**Urinary TCA cycle acids in salt-sensitive adults on a low-sodium control diet**

In the DASH-Sodium trial, participants ate prepared meals at low, intermediate and high sodium levels. This subset was on the Western-style control diet and was classed as salt-sensitive, meaning blood pressure rose markedly from the low- to the high-sodium period. The samples are acidified 24-hour urine from the fourth week of the low-sodium period, analysed by GC-MS for tricarboxylic acid cycle intermediates and lactate.

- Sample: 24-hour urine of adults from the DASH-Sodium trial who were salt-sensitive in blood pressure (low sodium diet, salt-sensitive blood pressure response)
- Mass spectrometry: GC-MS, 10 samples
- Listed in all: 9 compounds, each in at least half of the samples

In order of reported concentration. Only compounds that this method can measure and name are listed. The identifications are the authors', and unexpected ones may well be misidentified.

- Citric acid
- Isocitric acid
- cis-Aconitic acid
- Lactic acid
- 2-Oxoglutaric acid
- Succinic acid
- Malic acid
- Fumaric acid
- Oxaloacetic acid

Among the nine acids measured, citrate makes up about three quarters of the total. Isocitrate, cis-aconitate, lactate and 2-oxoglutarate come next. Fumarate, malate and oxaloacetate are minor components.